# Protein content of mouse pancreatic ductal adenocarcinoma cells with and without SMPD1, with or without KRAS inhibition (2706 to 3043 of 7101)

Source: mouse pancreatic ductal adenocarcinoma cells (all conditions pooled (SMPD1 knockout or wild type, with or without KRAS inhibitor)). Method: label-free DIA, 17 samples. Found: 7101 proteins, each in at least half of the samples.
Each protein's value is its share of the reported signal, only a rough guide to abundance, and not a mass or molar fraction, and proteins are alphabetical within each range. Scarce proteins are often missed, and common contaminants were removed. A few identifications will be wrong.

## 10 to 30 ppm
5730455P16Rik (Isoform of Q9CYI0, RIKEN cDNA 5730455P16 gene); Aamp (Isoform of Q3TJ22, Angio-associated migratory protein); Abi2 (Abl interactor 2); Acbd5 (Acyl-CoA-binding domain-containing protein 5); Adam17 (Disintegrin and metalloproteinase domain-containing protein 17); Adnp (Activity-dependent neuroprotector homeobox protein); Adpgk (ADP-dependent glucokinase); Afg3l2 (Mitochondrial inner membrane m-AAA protease component AFG3L2); Akap9 (Isoform of Q70FJ1, A kinase (PRKA) anchor protein (yotiao) 9); Akr1c12 (Aldo-keto reductase a); Akt1 (RAC-alpha serine/threonine-protein kinase); Alg5 (Dolichyl-phosphate beta-glucosyltransferase); Ampd2 (AMP deaminase 2); Antxr2 (Anthrax toxin receptor 2); Arfgap2 (ADP-ribosylation factor GTPase-activating protein 2); Arid1a (AT-rich interactive domain-containing protein 1A); Arih1 (E3 ubiquitin-protein ligase ARIH1); Arl2 (ADP-ribosylation factor-like protein 2); Ash2l (Set1/Ash2 histone methyltransferase complex subunit ASH2).
Aspscr1 (Tether containing UBX domain for GLUT4); Atad1 (Outer mitochondrial transmembrane helix translocase); Atf2 (Cyclic AMP-dependent transcription factor ATF-2); Atp6v1h (V-type proton ATPase subunit H); Axl (Tyrosine-protein kinase receptor UFO); Bag3 (BAG family molecular chaperone regulator 3); Bcl9l (B-cell CLL/lymphoma 9-like protein); Bloc1s2 (Biogenesis of lysosome-related organelles complex 1 subunit 2); Brd2 (Bromodomain-containing protein 2); Brox (BRO1 domain-containing protein BROX); Btaf1 (B-TFIID TATA-box binding protein associated factor 1); Bud13 (BUD13 homolog); Cc2d1a (Coiled-coil and C2 domain-containing protein 1A); Cd14 (Monocyte differentiation antigen CD14); Cda (Cytidine deaminase); Celf2 (Isoform of Q9Z0H4, CUGBP, Elav-like family member 2); Cep55 (Centrosomal protein of 55 kDa); Chchd5 (Coiled-coil-helix-coiled-coil-helix domain-containing protein 5); Chmp6 (Charged multivesicular body protein 6).
Cirbp (Cold-inducible RNA-binding protein); Ckap5 (Isoform of A2AGT5, Cytoskeleton associated protein 5); Clcc1 (Chloride channel CLIC-like protein 1); Cldnd1 (Claudin domain-containing protein 1); Cnot1 (CCR4-NOT transcription complex subunit 1); Cnot3 (CCR4-NOT transcription complex subunit 3); Coasy (Bifunctional coenzyme A synthase); Commd3 (COMM domain-containing protein 3); Commd8 (COMM domain-containing protein 8); Cpd (Carboxypeptidase D); Cpped1 (Serine/threonine-protein phosphatase CPPED1); Cpsf2 (Cleavage and polyadenylation specificity factor subunit 2); Cpsf3 (Cleavage and polyadenylation specificity factor subunit 3); Creg1 (Protein CREG1); Crip2 (Cysteine-rich protein 2); Crybg1 (Crystallin beta-gamma domain containing 1); Cryz (Quinone oxidoreductase); Cst3 (Cystatin-C); Cstf1 (Cleavage stimulation factor subunit 1).
Cstf3 (Cleavage stimulation factor subunit 3); Cyb5r1 (NADH-cytochrome b5 reductase 1); Dck (Deoxycytidine kinase); Dctn6 (Dynactin subunit 6); Ddx19a (ATP-dependent RNA helicase DDX19A); Ddx42 (ATP-dependent RNA helicase DDX42); Derl1 (Derlin-1); Dhx36 (ATP-dependent DNA/RNA helicase DHX36); Dido1 (Death-inducer obliterator 1); Dis3 (Exosome complex exonuclease RRP44); Dnaaf5 (Dynein axonemal assembly factor 5); Dnajc9 (DnaJ homolog subfamily C member 9); Dock7 (Dedicator of cytokinesis protein 7); Drg2 (Developmentally-regulated GTP-binding protein 2); Dync1li2 (Cytoplasmic dynein 1 light intermediate chain 2); Ece1 (Endothelin-converting enzyme 1); Efemp1 (EGF-containing fibulin-like extracellular matrix protein 1); Efl1 (Elongation factor-like GTPase 1); Eif2ak2 (Interferon-induced, double-stranded RNA-activated protein kinase).
Ell (RNA polymerase II elongation factor ELL); Emc10 (ER membrane protein complex subunit 10); Emc3 (ER membrane protein complex subunit 3); Emg1 (Ribosomal RNA small subunit methyltransferase NEP1); Enoph1 (Enolase-phosphatase E1); Enpp1 (Ectonucleotide pyrophosphatase/phosphodiesterase family member 1); Exosc10 (Exosome complex component 10); Exosc9 (Exosome complex component RRP45); Fads1 (Acyl-CoA (8-3)-desaturase); Fam241a (Uncharacterized protein FAM241A); Fbxo22 (F-box only protein 22); Fgd6 (FYVE, RhoGEF and PH domain-containing protein 6); Fn1 (Isoform of P11276, Fibronectin); Fnbp1l (Isoform of Q8K012, Formin-binding protein 1-like); Fosl2 (Fos-related antigen 2); Foxk1 (Forkhead box protein K1); Galnt1 (Polypeptide N-acetylgalactosaminyltransferase 1); Galnt3 (Polypeptide N-acetylgalactosaminyltransferase 3); Gemin5 (Isoform of Q8BX17, Gem nuclear organelle associated protein 5).
Gigyf2 (GRB10-interacting GYF protein 2); Gk (Glycerol kinase); Glrx (Glutaredoxin-1); Gmds (GDP-mannose 4,6 dehydratase); Golga1 (Golgin subfamily A member 1); Golga5 (Golgin subfamily A member 5); Golga7 (Golgin subfamily A member 7); Golt1b (Vesicle transport protein GOT1B); Gopc (Golgi-associated PDZ and coiled-coil motif-containing protein); Gpatch4 (G patch domain-containing protein 4); Gpkow (G-patch domain and KOW motifs-containing protein); Gtf2e2 (General transcription factor IIE subunit 2); Gtf2i (Isoform of Q9ESZ8, General transcription factor II I); Gtpbp1 (GTP-binding protein 1); Guk1 (Guanylate kinase); Hook2 (Protein Hook homolog 2); Insr (Insulin receptor); Irf3 (Interferon regulatory factor 3); Irgq (Immunity-related GTPase family Q protein).
Jag1 (Protein jagged-1); Jmjd6 (Bifunctional arginine demethylase and lysyl-hydroxylase JMJD6); Kdm3a (Lysine-specific demethylase 3A); Kdsr (3-ketodihydrosphingosine reductase); Kif11 (Kinesin-like protein KIF11); Kif2a (Kinesin-like protein KIF2A); Klc4 (Kinesin light chain 4); Krr1 (KRR1 small subunit processome component homolog); Lactb (Serine beta-lactamase-like protein LACTB, mitochondrial); Lactb2 (Endoribonuclease LACTB2); Lamb2 (Laminin subunit beta-2); Lancl2 (LanC-like protein 2); Larp7 (La-related protein 7); Lars2 (Probable leucine--tRNA ligase, mitochondrial); Lgalsl (Galectin-related protein); Lgmn (Legumain); Limd1 (LIM domain-containing protein 1); Llph (Protein LLP homolog); Lnpk (Endoplasmic reticulum junction formation protein lunapark).
Lrp1 (Prolow-density lipoprotein receptor-related protein 1); Ltbp1 (Latent-transforming growth factor beta-binding protein 1); Lzic (Protein LZIC); Magi1 (Membrane-associated guanylate kinase, WW and PDZ domain-containing protein 1); Map7d1 (MAP7 domain-containing protein 1); Mcat (Malonyl-CoA-acyl carrier protein transacylase, mitochondrial); Mcts1 (Malignant T-cell-amplified sequence 1); Mecp2 (Methyl-CpG-binding protein 2); Med15 (Mediator of RNA polymerase II transcription subunit 15); Mex3d (Isoform of Q3UE17, Mex3 RNA binding family member D); Mindy1 (Ubiquitin carboxyl-terminal hydrolase MINDY-1); Mki67 (Proliferation marker protein Ki-67); Mmp14 (Matrix metalloproteinase-14); Mogs (Mannosyl-oligosaccharide glucosidase); Morf4l2 (Mortality factor 4-like protein 2); Mphosph6 (M-phase phosphoprotein 6); Mpv17 (Mitochondrial inner membrane protein Mpv17); Mrpl1 (Large ribosomal subunit protein uL1m); Mrpl11 (Large ribosomal subunit protein uL11m).
Mrpl21 (Large ribosomal subunit protein bL21m); Mrpl27 (Large ribosomal subunit protein bL27m); Mrpl33 (Large ribosomal subunit protein bL33m); Mrpl37 (Large ribosomal subunit protein mL37); Mrpl4 (Large ribosomal subunit protein uL4m); Mrps10 (Small ribosomal subunit protein uS10m); Mrps12 (Small ribosomal subunit protein uS12m); Mrps14 (Small ribosomal subunit protein uS14m); Mrps17 (Small ribosomal subunit protein uS17m); Mrps26 (Small ribosomal subunit protein mS26); Mrps27 (Small ribosomal subunit protein mS27); Msh2 (DNA mismatch repair protein Msh2); Mta1 (Metastasis-associated protein MTA1); Mtatp6 (ATP synthase F(0) complex subunit a); Mtcl1 (Microtubule cross-linking factor 1); Mtco1 (Cytochrome c oxidase subunit 1); Mtor (Serine/threonine-protein kinase mTOR); Mylk (Myosin light chain kinase, smooth muscle); Naa20 (N-alpha-acetyltransferase 20).
Naa25 (N-alpha-acetyltransferase 25, NatB auxiliary subunit); Napg (Gamma-soluble NSF attachment protein); Nbeal2 (Neurobeachin-like protein 2); Ndufa3 (NADH dehydrogenase [ubiquinone] 1 alpha subcomplex subunit 3); Nek7 (Serine/threonine-protein kinase Nek7); Nek9 (Serine/threonine-protein kinase Nek9); Nelfe (Negative elongation factor E); Nemf (Ribosome quality control complex subunit NEMF); Nfya (Nuclear transcription factor Y subunit alpha); Nipbl (Nipped-B-like protein); Nipsnap1 (Protein NipSnap homolog 1); Nisch (Nischarin); Nit2 (Omega-amidase NIT2); Noc2l (Isoform of Q9WV70, Nucleolar complex protein 2 homolog); Nol11 (Nucleolar protein 11); Nol12 (Nucleolar protein 12); Notch2 (Neurogenic locus notch homolog protein 2); Nrbp1 (Nuclear receptor-binding protein); Nrdc (Nardilysin).
Nup133 (Nuclear pore complex protein Nup133); Nup155 (Nuclear pore complex protein Nup155); Nup205 (Nucleoporin 205); Nup85 (Nuclear pore complex protein Nup85); Nxf1 (Nuclear RNA export factor 1); Otud4 (OTU domain-containing protein 4); Pak1ip1 (p21-activated protein kinase-interacting protein 1); Pakap (PALM2-AKAP2 fusion protein); Palld (Palladin); Pam16 (Mitochondrial import inner membrane translocase subunit TIM16); Paox (Peroxisomal N(1)-acetyl-spermine/spermidine oxidase); Patj (InaD-like protein); Pcbd2 (Isoform of Q9CZL5, 4a-hydroxytetrahydrobiopterin dehydratase); Pcyox1l (Prenylcysteine oxidase 1-like); Pds5a (Sister chromatid cohesion protein PDS5 homolog A); Pgam5 (Serine/threonine-protein phosphatase PGAM5, mitochondrial); Phax (Phosphorylated adapter RNA export protein); Phf3 (PHD finger protein 3); Pigs (GPI-anchor transamidase component PIGS).
Pkn2 (Serine/threonine-protein kinase N2); Plch1 (1-phosphatidylinositol 4,5-bisphosphate phosphodiesterase eta-1); Plpp3 (Phospholipid phosphatase 3); Plrg1 (Pleiotropic regulator 1); Plxna1 (Plexin-A1); Pnkp (Isoform of Q9JLV6, Polynucleotide kinase 3'- phosphatase); Pno1 (RNA-binding protein PNO1); Pnpo (Pyridoxine-5'-phosphate oxidase); Pold1 (DNA polymerase delta catalytic subunit); Polr2a (DNA-directed RNA polymerase II subunit RPB1); Polr2b (DNA-directed RNA polymerase II subunit RPB2); Polr2g (DNA-directed RNA polymerase II subunit RPB7); Pon2 (Serum paraoxonase/arylesterase 2); Ppat (Amidophosphoribosyltransferase); Ppfibp1 (Liprin-beta-1); Ppil3 (Peptidyl-prolyl cis-trans isomerase-like 3); Ppm1b (Isoform of P36993, protein-serine/threonine phosphatase); Ppme1 (Protein phosphatase methylesterase 1); Ppp1r10 (Serine/threonine-protein phosphatase 1 regulatory subunit 10).
Ppp1r13l (RelA-associated inhibitor); Prcc (Papillary Renal Cell carcinoma (Translocation-associated)); Prmt3 (Protein arginine N-methyltransferase 3); Ptar1 (Protein prenyltransferase alpha subunit repeat containing 1); Ptbp3 (Isoform of Q8BHD7, Polypyrimidine tract binding protein 3); Pum1 (Pumilio homolog 1); Pum3 (Pumilio homolog 3); Pwp1 (Periodic tryptophan protein 1 homolog); Q9CRC3 (UPF0235 protein C15orf40 homolog); Rab3gap2 (Isoform of Q8BMG7, RAB3 GTPase activating protein subunit 2); Rabep1 (Rab GTPase-binding effector protein 1); Rbm22 (Pre-mRNA-splicing factor RBM22); Rbm5 (RNA-binding protein 5); Rell1 (RELT-like protein 1); Rlig1 (RNA ligase 1); Rnf114 (E3 ubiquitin-protein ligase RNF114); Rnf128 (E3 ubiquitin-protein ligase RNF128); Rnf181 (E3 ubiquitin-protein ligase RNF181); Rnf213 (E3 ubiquitin-protein ligase RNF213).
Rpl37 (Large ribosomal subunit protein eL37); Rraga (Ras-related GTP-binding protein A); Rwdd4 (RWD domain-containing protein 4); Sbf1 (Myotubularin-related protein 5); Scamp4 (Secretory carrier-associated membrane protein 4); Sco2 (Protein SCO2 homolog, mitochondrial); Scyl1 (N-terminal kinase-like protein); Sdcbp2 (Syntenin-2); Sdhaf2 (Succinate dehydrogenase assembly factor 2, mitochondrial); Sdhd (Succinate dehydrogenase [ubiquinone] cytochrome b small subunit, mitochondrial); Sec16a (Protein transport protein Sec16A); Sec63 (Translocation protein SEC63 homolog); Selenbp1 (Methanethiol oxidase); Sfxn3 (Sideroflexin-3); Shc1 (SHC-transforming protein 1); Sin3a (Paired amphipathic helix protein Sin3a); Sipa1l1 (Signal-induced proliferation-associated 1-like protein 1); Skt (Sickle tail protein); Smarcb1 (SWI/SNF-related matrix-associated actin-dependent regulator of chromatin subfamily B member 1).
Smchd1 (Structural maintenance of chromosomes flexible hinge domain-containing protein 1); Smim11 (Small integral membrane protein 11); Snapin (SNARE-associated protein Snapin); Snx18 (Isoform of Q91ZR2, Sorting nexin); Spart (Spartin); Spg21 (Maspardin); Sptlc1 (Serine palmitoyltransferase 1); Sra1 (Steroid receptor RNA activator 1); Srp14 (Signal recognition particle 14 kDa protein); Srp19 (Isoform of Q9D7A6, Signal recognition particle 19 kDa protein); Srpk1 (SRSF protein kinase 1); Srpra (Signal recognition particle receptor subunit alpha); Stag2 (Cohesin subunit SA-2); Steap1 (STEAP1 protein); Steap2 (Metalloreductase STEAP2); Steep1 (STING ER exit protein); Stk25 (Serine/threonine-protein kinase 25); Syf2 (Pre-mRNA-splicing factor SYF2); Taok3 (Serine/threonine-protein kinase TAO3).
Tbl1x (F-box-like/WD repeat-containing protein TBL1X); Tbl3 (Transducin beta-like protein 3); Tcf20 (Transcription factor 20); Tgfbr2 (TGF-beta receptor type-2); Them6 (Protein THEM6); Tkfc (Triokinase/FMN cyclase); Tm9sf2 (Transmembrane 9 superfamily member 2); Tma16 (Translation machinery-associated protein 16); Tmem115 (Transmembrane protein 115); Tmem63a (Mechanosensitive cation channel TMEM63A); Tmem87a (Transmembrane protein 87A); Tom1 (Target of Myb1 membrane trafficking protein); Top2b (DNA topoisomerase 2-beta); Tpbg (Trophoblast glycoprotein); Trappc6a (Trafficking protein particle complex subunit 6A); Trip6 (Thyroid receptor-interacting protein 6); Tsen2 (tRNA-splicing endonuclease subunit Sen2); Tsr1 (Pre-rRNA-processing protein TSR1 homolog); Tsr2 (Pre-rRNA-processing protein TSR2 homolog).
Ttc4 (Tetratricopeptide repeat protein 4); Twf2 (Twinfilin-2); Uba6 (Ubiquitin-like modifier-activating enzyme 6); Ube2o ((E3-independent) E2 ubiquitin-conjugating enzyme UBE2O); Ube4b (Ubiquitin conjugation factor E4 B); Ubl7 (Ubiquitin-like protein 7); Ubr4 (E3 ubiquitin-protein ligase UBR4); Ubr5 (Isoform of Q80TP3, Ubiquitin protein ligase E3 component n-recognin 5); Uck2 (Uridine-cytidine kinase 2); Uhrf1 (E3 ubiquitin-protein ligase UHRF1); Unc45a (Protein unc-45 homolog A); Unc5b (Netrin receptor UNC5B); Usp10 (Ubiquitin carboxyl-terminal hydrolase 10); Usp15 (Ubiquitin carboxyl-terminal hydrolase 15); Utp18 (U3 small nucleolar RNA-associated protein 18 homolog); Vac14 (Protein VAC14 homolog); Vamp7 (Vesicle-associated membrane protein 7); Vma21 (Vacuolar ATPase assembly integral membrane protein Vma21); Vps26b (Vacuolar protein sorting-associated protein 26B).
Vta1 (Vacuolar protein sorting-associated protein VTA1 homolog); Wipi2 (WD repeat domain phosphoinositide-interacting protein 2); Wiz (Isoform of O88286, Widely-interspaced zinc finger motifs); Wtap (Pre-mRNA-splicing regulator WTAP); Wwc1 (Protein KIBRA); Yes1 (Tyrosine-protein kinase Yes); Ykt6 (Synaptobrevin homolog YKT6); Yme1l1 (ATP-dependent zinc metalloprotease YME1L1); Ythdc1 (YTH domain-containing protein 1); Ythdf2 (YTH domain-containing family protein 2); Zc3h14 (Zinc finger CCCH domain-containing protein 14); Zfp36l2 (mRNA decay activator protein ZFP36L2); Zmpste24 (CAAX prenyl protease 1 homolog); Znf326 (DBIRD complex subunit ZNF326); Znf830 (Zinc finger protein 830).